== Serine protease 53 (Prss53) in Mus musculus ==

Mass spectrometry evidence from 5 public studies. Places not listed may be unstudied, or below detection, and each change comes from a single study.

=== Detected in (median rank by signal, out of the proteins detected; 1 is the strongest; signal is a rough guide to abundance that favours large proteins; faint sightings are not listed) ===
• MIN6 cells | rank 820 of 8300 (1 study)
• pancreatic islets | rank 2200 of 7200 (4 studies, 1000 to 3600)

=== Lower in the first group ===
• pancreatic islets of female mice; beta-cell Vps41 knockout vs floxed control: 2.8× (n=3)